Homo sapiens HEL-S-115, SH3 domain-binding glutamic acid-rich-like protein

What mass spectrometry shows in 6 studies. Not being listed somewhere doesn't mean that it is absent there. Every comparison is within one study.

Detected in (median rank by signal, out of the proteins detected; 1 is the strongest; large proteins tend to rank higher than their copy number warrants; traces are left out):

- coronary artery smooth muscle cells: #500 of 3600 (2 studies, 450 to 540)
- mitral valve: #280 of 780 (1 study)
- T2 cells: #1300 of 4700 (1 study)
- craniopharyngioma: #2100 of 5300 (1 study)

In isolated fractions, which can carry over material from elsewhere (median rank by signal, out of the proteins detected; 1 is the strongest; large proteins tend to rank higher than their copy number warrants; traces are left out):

- UL3 cells, acid-soluble proteins: #15 of 340 (1 study)